Ppp4r3b (Protein phosphatase 4, regulatory subunit 3B) in Rattus norvegicus

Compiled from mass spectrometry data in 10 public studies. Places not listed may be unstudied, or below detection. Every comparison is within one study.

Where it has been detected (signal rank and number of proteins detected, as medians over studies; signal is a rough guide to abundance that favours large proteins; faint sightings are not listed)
- heart primordium  no. 1200 of 7200 (1 study)
- primitive heart tube  no. 1600 of 7100 (1 study)
- spermatocytes  no. 1800 of 4300 (1 study)
- cardiomyocytes  no. 1500 of 3000 (1 study)
- spermatids  no. 1900 of 4200 (1 study)
- cardiac fibroblasts  no. 1700 of 2800 (1 study)
- Sertoli cells  no. 2200 of 4400 (1 study)
- INS-1E cells  no. 4100 of 10000 (1 study)
- frontal cortex  no. 3400 of 6700 (1 study)
- thymus  no. 2600 of 3800 (1 study)
- INS-1 cells  no. 3400 of 5000 (1 study)
- NR8383 cells  no. 3800 of 6000 (1 study)
- cultured neuronal cells  no. 4100 of 6300 (1 study)
- bone marrow mesenchymal stromal cells  no. 4400 of 7300 (1 study)

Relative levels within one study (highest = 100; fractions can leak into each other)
- fractions of INS-1E cells: membranes 100, whole 79, cytoplasm 66, nucleus 25

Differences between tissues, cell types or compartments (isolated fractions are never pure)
- cytoplasm vs total lysate [Rattus norvegicus INS-1E cells]: 1.5x lower (n=3)
- nucleus vs total lysate [Rattus norvegicus INS-1E cells]: 3.2x lower (n=3)